== Sus scrofa Ribonucleoside-diphosphate reductase subunit M2 (RRM2) ==

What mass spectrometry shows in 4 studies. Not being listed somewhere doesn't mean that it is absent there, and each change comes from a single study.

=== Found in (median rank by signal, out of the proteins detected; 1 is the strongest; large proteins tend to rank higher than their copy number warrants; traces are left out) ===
• liver  no. 1700 of 5600 (1 study)
• anterior pituitary cells  no. 2400 of 6400 (1 study)
• pancreas  no. 3300 of 6000 (1 study)
• pancreatic ductal organoids  no. 4200 of 8300 (1 study)

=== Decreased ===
• liver of 3-day-old wild-type piglets | born to hyperglycemic mothers vs born to normoglycemic mothers | 1.9× (n=9)